Danio rerio 26S proteasome non-ATPase regulatory subunit 14 (psmd14)

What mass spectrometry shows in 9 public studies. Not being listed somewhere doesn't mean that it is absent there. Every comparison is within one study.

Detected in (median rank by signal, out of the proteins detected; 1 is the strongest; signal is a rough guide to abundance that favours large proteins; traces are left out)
  PAC2 cells: #330 of 6400 (1 study)
  larva: #690 of 6000 (1 study)
  atrium: #1000 of 5300 (1 study)
  ventricle: #990 of 5000 (1 study)
  endothelial cells: #680 of 2000 (1 study)
  liver: #1100 of 5200 (1 study)
  sperm: #1100 of 4700 (1 study)
  testis: #560 of 1100 (1 study)
  larval trunk: #1800 of 5700 (1 study)

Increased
  bbs1 knockout vs wild type, in whole eyes of adult zebrafish: 4.9-fold (n=4)